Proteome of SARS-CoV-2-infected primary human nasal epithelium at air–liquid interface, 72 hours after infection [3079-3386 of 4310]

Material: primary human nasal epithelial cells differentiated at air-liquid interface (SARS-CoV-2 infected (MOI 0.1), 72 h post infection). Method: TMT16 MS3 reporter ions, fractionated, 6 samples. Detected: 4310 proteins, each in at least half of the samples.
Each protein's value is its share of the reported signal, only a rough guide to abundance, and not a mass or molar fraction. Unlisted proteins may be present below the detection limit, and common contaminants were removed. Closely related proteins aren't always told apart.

gene	protein	share (ppm)
TBC1D2	TBC1 domain family member 2A	11
DHRS1	Dehydrogenase/reductase SDR family member 1	11
FER1L5	Fer-1-like protein 5	11
DCTPP1	dCTP pyrophosphatase 1	11
NDUFB8	NADH dehydrogenase [ubiquinone] 1 beta subcomplex subunit 8, mitochondrial	11
ARL1	ADP-ribosylation factor-like protein 1	11
SYVN1	E3 ubiquitin-protein ligase synoviolin	11
SNRPC	U1 small nuclear ribonucleoprotein C	11
PTPRK	Receptor-type tyrosine-protein phosphatase kappa	11
QSOX1	Sulfhydryl oxidase 1	11
UBAP2	Ubiquitin-associated protein 2	11
D2HGDH	D-2-hydroxyglutarate dehydrogenase, mitochondrial	11
EDRF1	Erythroid differentiation-related factor 1	11
MICALL2	MICAL-like protein 2	11
DDX60	Probable ATP-dependent RNA helicase DDX60	11
PACS1	Phosphofurin acidic cluster sorting protein 1	11
B3GAT3/ZBTB32/LZTS2/…	Galactosylgalactosylxylosylprotein 3-beta-glucuronosyltransferase 3	11
GSTM2/GSTM4/GSTM1/…	Glutathione S-transferase Mu 2	11
CBR4	3-oxoacyl-[acyl-carrier-protein] reductase	11
OXSM	3-oxoacyl-[acyl-carrier-protein] synthase, mitochondrial	11
RBM28	RNA-binding protein 28	11
ACOT8	Acyl-coenzyme A thioesterase 8	11
PRCP	Lysosomal Pro-X carboxypeptidase	11
AHCYL2	Adenosylhomocysteinase 3	11
ATP6V1B1	V-type proton ATPase subunit B, kidney isoform	11
PLCB3	1-phosphatidylinositol 4,5-bisphosphate phosphodiesterase beta-3	11
NMRAL1	NmrA-like family domain-containing protein 1	11
LDLRAD1	Low-density lipoprotein receptor class A domain-containing protein 1	11
RGPD8/RGPD5	RANBP2-like and GRIP domain-containing protein 8	11
KIF1B	Kinesin-like protein KIF1B	11
C11orf52	Uncharacterized protein C11orf52	11
NUP62	Nuclear pore glycoprotein p62	11
CCDC102A	Coiled-coil domain-containing protein 102A	11
LNPEP	Leucyl-cystinyl aminopeptidase	11
TMEM68	DGAT1/2-independent enzyme synthesizing storage lipids	11
RNF40	E3 ubiquitin-protein ligase BRE1B	11
CDS2	Phosphatidate cytidylyltransferase 2	11
GAK	Cyclin-G-associated kinase	11
SIGIRR	Single Ig IL-1-related receptor	11
NUDT19	Acyl-coenzyme A diphosphatase NUDT19	11
C2CD3	C2 domain-containing protein 3	11
ARFGAP1	ADP-ribosylation factor GTPase-activating protein 1	11
FAM136A	Protein FAM136A	11
TBL1XR1	F-box-like/WD repeat-containing protein TBL1XR1	11
PTK2B	Protein-tyrosine kinase 2-beta	11
LPCAT3	Lysophospholipid acyltransferase 5	11
PAWR	PRKC apoptosis WT1 regulator protein	11
GPC1	Glypican-1	11
RHPN2	Rhophilin-2	11
EXOC2	Exocyst complex component 2	11
ZDHHC5	Palmitoyltransferase ZDHHC5	11
LLGL1	Lethal(2) giant larvae protein homolog 1	11
NRBP1	Nuclear receptor-binding protein	11
CASP1	Caspase-1	10
ASH2L	Set1/Ash2 histone methyltransferase complex subunit ASH2	10
TNPO3	Transportin-3	10
ROCK1	Rho-associated protein kinase 1	10
PEX11G	Peroxisomal membrane protein 11C	10
TBK1	Serine/threonine-protein kinase TBK1	10
TAGLN	Transgelin	10
MAN2C1	Alpha-mannosidase 2C1	10
PIGQ	Phosphatidylinositol N-acetylglucosaminyltransferase subunit Q	10
FBXL8	F-box/LRR-repeat protein 8	10
ARHGAP12	Rho GTPase-activating protein 12	10
MRPL35	Large ribosomal subunit protein bL35m	10
MTARC1	Mitochondrial amidoxime-reducing component 1	10
RAP2C/RAP2B/RAP2A	Ras-related protein Rap-2c	10
EMC7/OR4K1	Endoplasmic reticulum membrane protein complex subunit 7	10
BBS4	BBSome complex member BBS4	10
MRPS25	Small ribosomal subunit protein mS25	10
MRPS35	Small ribosomal subunit protein mS35	10
AGO1/AGO3/AGO4	Protein argonaute-1	10
MSMO1	Methylsterol monooxygenase 1	10
DNAJB2	DnaJ homolog subfamily B member 2	10
MRRF	Ribosome-recycling factor, mitochondrial	10
HDHD2	Haloacid dehalogenase-like hydrolase domain-containing protein 2	10
TAX1BP1	Tax1-binding protein 1	10
NCDN	Neurochondrin	10
DGUOK	Deoxyguanosine kinase, mitochondrial	10
LRP1	Prolow-density lipoprotein receptor-related protein 1	10
RELA	Transcription factor p65	10
TRIM3	Tripartite motif-containing protein 3	10
TRAPPC5	Trafficking protein particle complex subunit 5	10
DNAI7	Dynein axonemal intermediate chain 7	10
CHP1	Calcineurin B homologous protein 1	10
TM7SF2	Delta(14)-sterol reductase TM7SF2	10
NBN	Nibrin	10
HERC6	Probable E3 ubiquitin-protein ligase HERC6	10
SLC30A9	Proton-coupled zinc antiporter SLC30A9, mitochondrial	10
SLAIN2	SLAIN motif-containing protein 2	10
MTMR1	Phosphatidylinositol-3-phosphate phosphatase MTMR1	10
MRPS17	Small ribosomal subunit protein uS17m	10
TRIM16	Tripartite motif-containing protein 16	10
RRAGA/RRAGB	Ras-related GTP-binding protein A	10
GATM	Glycine amidinotransferase, mitochondrial	10
SCAF4	SR-related and CTD-associated factor 4	10
TBRG4	FAST kinase domain-containing protein 4	10
NUMBL	Numb-like protein	9.9
STK11IP	Serine/threonine-protein kinase 11-interacting protein	9.9
MAP3K6	Mitogen-activated protein kinase kinase kinase 6	9.9
PSPH	Phosphoserine phosphatase	9.9
IQUB	IQ motif and ubiquitin-like domain-containing protein	9.9
NELFA	Negative elongation factor A	9.9
LAGE3	EKC/KEOPS complex subunit LAGE3	9.9
SRSF11	Serine/arginine-rich splicing factor 11	9.9
SORL1	Sortilin-related receptor	9.8
ACACA	Acetyl-CoA carboxylase 1	9.8
PSME4	Proteasome activator complex subunit 4	9.8
SLC44A1	Choline transporter-like protein 1	9.8
FAT2	Protocadherin Fat 2	9.8
TIGAR	Fructose-2,6-bisphosphatase TIGAR	9.7
SNX27	Sorting nexin-27	9.7
SERINC1	Serine incorporator 1	9.7
IQCK	IQ domain-containing protein K	9.7
RAB12	Ras-related protein Rab-12	9.7
DNAJC5	DnaJ homolog subfamily C member 5	9.7
TGOLN2	Trans-Golgi network integral membrane protein 2	9.7
FRMD8	FERM domain-containing protein 8	9.7
CAMK2G	Calcium/calmodulin-dependent protein kinase type II subunit gamma	9.7
VAC14	Protein VAC14 homolog	9.6
DCAKD	Dephospho-CoA kinase domain-containing protein	9.6
CHST9	Carbohydrate sulfotransferase 9	9.6
SLC2A1	Solute carrier family 2, facilitated glucose transporter member 1	9.6
PBRM1	Protein polybromo-1	9.6
PEF1	Peflin	9.6
PLBD2	Putative phospholipase B-like 2	9.6
ERGIC2	Endoplasmic reticulum-Golgi intermediate compartment protein 2	9.6
ZBBX	Zinc finger B-box domain-containing protein 1	9.5
MON2	Protein MON2 homolog	9.5
GALT	Galactose-1-phosphate uridylyltransferase	9.5
BRD4	Bromodomain-containing protein 4	9.4
CD40	Tumor necrosis factor receptor superfamily member 5	9.4
TMEM11	Transmembrane protein 11, mitochondrial	9.4
EML1	Echinoderm microtubule-associated protein-like 1	9.4
DIDO1	Death-inducer obliterator 1	9.4
AARS2	Alanine--tRNA ligase, mitochondrial	9.4
TIPRL	TIP41-like protein	9.4
ATL2	Atlastin-2	9.4
TMPRSS11D	Transmembrane protease serine 11D	9.4
NDUFS8	NADH dehydrogenase [ubiquinone] iron-sulfur protein 8, mitochondrial	9.4
CFAP90	Cilia- and flagella-associated protein 90	9.4
DLGAP4	Disks large-associated protein 4	9.3
CZIB	CXXC motif containing zinc binding protein	9.3
POLD3	DNA polymerase delta subunit 3	9.3
MOV10	Helicase MOV-10	9.3
EXOG	Nuclease EXOG, mitochondrial	9.3
COG2	Conserved oligomeric Golgi complex subunit 2	9.3
PTGES	Prostaglandin E synthase	9.3
CPNE2	Copine-2	9.3
MICALL1	MICAL-like protein 1	9.2
TSPAN6	Tetraspanin-6	9.2
PPM1B	Protein phosphatase 1B	9.2
SNAP23	Synaptosomal-associated protein 23	9.2
PDCD11	Protein RRP5 homolog	9.2
THBS1	Thrombospondin-1	9.2
RIPK1	Receptor-interacting serine/threonine-protein kinase 1	9.2
ABCA13	ATP-binding cassette sub-family A member 13	9.2
SLC23A1	Solute carrier family 23 member 1	9.2
DNAI3	Dynein axonemal intermediate chain 3	9.1
IQCD	Dynein regulatory complex protein 10	9.1
ACTBL2	Beta-actin-like protein 2	9.1
SH3BP1/BARGIN	SH3 domain-binding protein 1	9.1
EPN2	Epsin-2	9.1
SYK	Tyrosine-protein kinase SYK	9.1
AAK1	AP2-associated protein kinase 1	9
ZBTB7A	Zinc finger and BTB domain-containing protein 7A	9
WASH6P/WASHC1/WASH4P	WAS protein family homolog 6	9
RPGR	X-linked retinitis pigmentosa GTPase regulator	9
USE1	Vesicle transport protein USE1	9
TPD52L2	Tumor protein D54	9
PITHD1	PITH domain-containing protein 1	9
RABGGTB	Geranylgeranyl transferase type-2 subunit beta	9
POLR2B	DNA-directed RNA polymerase II subunit RPB2	9
CEP95	Centrosomal protein of 95 kDa	8.9
KIAA2013	Uncharacterized protein KIAA2013	8.9
PAFAH2	Platelet-activating factor acetylhydrolase 2, cytoplasmic	8.9
ATAT1	Alpha-tubulin N-acetyltransferase 1	8.9
CYP20A1	Cytochrome P450 20A1	8.9
FNBP1L	Formin-binding protein 1-like	8.9
ADNP	Activity-dependent neuroprotector homeobox protein	8.9
ABCF2	ATP-binding cassette sub-family F member 2	8.9
STK24	Serine/threonine-protein kinase 24	8.9
MRPL19	Large ribosomal subunit protein bL19m	8.9
ATP11B	Phospholipid-transporting ATPase IF	8.8
NUMB	Protein numb homolog	8.8
VPS26C	Vacuolar protein sorting-associated protein 26C	8.8
FAH	Fumarylacetoacetase	8.8
LYZ	Lysozyme C	8.8
NDUFB3	NADH dehydrogenase [ubiquinone] 1 beta subcomplex subunit 3	8.8
FLAD1	FAD synthase	8.8
VPS51	Vacuolar protein sorting-associated protein 51 homolog	8.8
MUC13	Mucin-13	8.8
YARS2	Tyrosine--tRNA ligase, mitochondrial	8.8
PPP1R12A	Protein phosphatase 1 regulatory subunit 12A	8.8
HK2	Hexokinase-2	8.8
UTP14A/UTP14C	U3 small nucleolar RNA-associated protein 14 homolog A	8.7
LSM14A	Protein LSM14 homolog A	8.7
INPP1	Inositol polyphosphate 1-phosphatase	8.7
METTL16	RNA N(6)-adenosine-methyltransferase METTL16	8.7
PLEKHF2	Pleckstrin homology domain-containing family F member 2	8.7
ECSIT	Evolutionarily conserved signaling intermediate in Toll pathway, mitochondrial	8.7
VPS4A	Vacuolar protein sorting-associated protein 4A	8.7
BPTF	Nucleosome-remodeling factor subunit BPTF	8.7
ALG11	GDP-Man:Man(3)GlcNAc(2)-PP-Dol alpha-1,2-mannosyltransferase	8.6
KEAP1	Kelch-like ECH-associated protein 1	8.6
GALNT5	Polypeptide N-acetylgalactosaminyltransferase 5	8.6
C2CD5	C2 domain-containing protein 5	8.6
TSSC4	U5 small nuclear ribonucleoprotein TSSC4	8.6
UTP18	U3 small nucleolar RNA-associated protein 18 homolog	8.6
ESRP1	Epithelial splicing regulatory protein 1	8.6
HAT1	Histone acetyltransferase type B catalytic subunit	8.6
IFT43	Intraflagellar transport protein 43 homolog	8.6
EPB41	Protein 4.1	8.5
PHF3	PHD finger protein 3	8.5
NUDT9	ADP-ribose pyrophosphatase, mitochondrial	8.5
SHC1	SHC-transforming protein 1	8.5
VPS35L	VPS35 endosomal protein-sorting factor-like	8.5
MAVS	Mitochondrial antiviral-signaling protein	8.5
FECH	Ferrochelatase, mitochondrial	8.5
IQCB1	IQ calmodulin-binding motif-containing protein 1	8.5
ISCA2	Iron-sulfur cluster assembly 2 homolog, mitochondrial	8.5
STRN4	Striatin-4	8.5
NAAA	N-acylethanolamine-hydrolyzing acid amidase	8.5
NUDCD3	NudC domain-containing protein 3	8.5
HIP1R	Huntingtin-interacting protein 1-related protein	8.5
PRUNE1	Exopolyphosphatase PRUNE1	8.5
IMP4	U3 small nucleolar ribonucleoprotein protein IMP4	8.5
PTPN12	Tyrosine-protein phosphatase non-receptor type 12	8.5
MBD2	Methyl-CpG-binding domain protein 2	8.4
TRAPPC11	Trafficking protein particle complex subunit 11	8.4
PRCC	Proline-rich protein PRCC	8.4
PEX1	Peroxisomal ATPase PEX1	8.4
BBS9	Protein PTHB1	8.4
FAM120B	Constitutive coactivator of peroxisome proliferator-activated receptor gamma	8.4
MTIF2	Translation initiation factor IF-2, mitochondrial	8.4
TUBB3	Tubulin beta-3 chain	8.4
DUSP23	Dual specificity protein phosphatase 23	8.4
BCL2L13	Bcl-2-like protein 13	8.4
WRNIP1	ATPase WRNIP1	8.4
LCLAT1	Lysocardiolipin acyltransferase 1	8.4
PNKD	Probable thioesterase PNKD	8.3
CSTF1	Cleavage stimulation factor subunit 1	8.3
LAMTOR1	Ragulator complex protein LAMTOR1	8.3
LUZP1	Leucine zipper protein 1	8.3
TTC39B	Tetratricopeptide repeat protein 39B	8.3
VTI1B	Vesicle transport through interaction with t-SNAREs homolog 1B	8.3
ERBIN	Erbin	8.3
COG1	Conserved oligomeric Golgi complex subunit 1	8.3
COQ8A	Atypical kinase COQ8A, mitochondrial	8.3
IRF9	Interferon regulatory factor 9	8.3
STAT2	Signal transducer and activator of transcription 2	8.3
DHX29	ATP-dependent RNA helicase DHX29	8.3
GTF2A2	Transcription initiation factor IIA subunit 2	8.3
YTHDC1	YTH domain-containing protein 1	8.3
THTPA	Thiamine-triphosphatase	8.3
TTC1	Tetratricopeptide repeat protein 1	8.3
LPCAT2	Lysophosphatidylcholine acyltransferase 2	8.2
SUPV3L1	ATP-dependent RNA helicase SUPV3L1, mitochondrial	8.2
ASCC3	Activating signal cointegrator 1 complex subunit 3	8.2
PCYOX1L	Prenylcysteine oxidase 1-like	8.2
CCDC57	Coiled-coil domain-containing protein 57	8.2
PUM1	Pumilio homolog 1	8.2
LGALS8	Galectin-8	8.2
CD109	CD109 antigen	8.1
SNF8	Vacuolar-sorting protein SNF8	8.1
IKBKG	NF-kappa-B essential modulator	8.1
KDM3B	Lysine-specific demethylase 3B	8.1
DVL1P1/DVL1	Putative segment polarity protein dishevelled homolog DVL1P1	8.1
MTPAP	Poly(A) RNA polymerase, mitochondrial	8.1
SAP30BP	SAP30-binding protein	8.1
DNAAF4	Dynein axonemal assembly factor 4	8.1
SDF4	45 kDa calcium-binding protein	8.1
HTT	Huntingtin	8.1
CAMK1D	Calcium/calmodulin-dependent protein kinase type 1D	8.1
NUBP1	Cytosolic Fe-S cluster assembly factor NUBP1	8
SLC67A1	Solute carrier family 67 member A1	8
TNFAIP8L1/TNFAIP8L3	Tumor necrosis factor alpha-induced protein 8-like protein 1	8
NCBP3	Nuclear cap-binding protein subunit 3	8
PLCB4	1-phosphatidylinositol 4,5-bisphosphate phosphodiesterase beta-4	8
NEK9	Serine/threonine-protein kinase Nek9	8
BST1	ADP-ribosyl cyclase/cyclic ADP-ribose hydrolase 2	8
COTL1	Coactosin-like protein	7.9
C2CD2L	Phospholipid transfer protein C2CD2L	7.9
GPRC5C	G-protein coupled receptor family C group 5 member C	7.9
MFSD10	Major facilitator superfamily domain-containing protein 10	7.9
CACHD1	VWFA and cache domain-containing protein 1	7.9
EXOSC6	Exosome complex component MTR3	7.9
PNO1	RNA-binding protein PNO1	7.9
UBL4A	Ubiquitin-like protein 4A	7.9
COQ3	Ubiquinone biosynthesis O-methyltransferase, mitochondrial	7.9
ANXA6	Annexin A6	7.8
KRAS	GTPase KRas	7.8
NIPSNAP1	Protein NipSnap homolog 1	7.8
SERPINB8	Serpin B8	7.8
TCHH	Trichohyalin	7.8
CEP89	Centrosomal protein of 89 kDa	7.8
HYI	Putative hydroxypyruvate isomerase	7.8
SZRD1	SUZ RNA-binding domain-containing	7.7
WDR47	WD repeat-containing protein 47	7.7
TBC1D9B	TBC1 domain family member 9B	7.7
B4GALT4	Beta-1,4-galactosyltransferase 4	7.7
OCLN	Occludin	7.7
NFIA	Nuclear factor 1 A-type	7.7
NUDT1	Oxidized purine nucleoside triphosphate hydrolase	7.7
PPIL4	Peptidyl-prolyl cis-trans isomerase-like 4	7.6
ADGRF1	Adhesion G-protein coupled receptor F1	7.6
TBC1D31	TBC1 domain family member 31	7.6
DPF2	Zinc finger protein ubi-d4	7.6